## Oryza sativa Os03g0850800 (Os03g0850800 protein)

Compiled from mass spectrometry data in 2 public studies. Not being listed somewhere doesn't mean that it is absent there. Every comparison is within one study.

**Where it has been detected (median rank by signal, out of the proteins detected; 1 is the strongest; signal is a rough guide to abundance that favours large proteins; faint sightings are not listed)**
seed — #1800 of 6000 (1 study)
leaf — #3000 of 7700 (2 studies, 2500 to 3500)

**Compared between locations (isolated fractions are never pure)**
Oryza sativa | seed vs leaf | 1.6x higher (n=3)